== Threonylleucine ==

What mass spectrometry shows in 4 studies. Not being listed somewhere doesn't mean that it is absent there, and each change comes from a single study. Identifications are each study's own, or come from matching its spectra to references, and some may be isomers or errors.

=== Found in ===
• blood plasma (Homo sapiens)  1 study
• blood serum (Homo sapiens)  1 study
• red blood cells (Homo sapiens)  1 study
• fruit (Phoenix dactylifera)  1 study
• urine (Rattus norvegicus)  1 study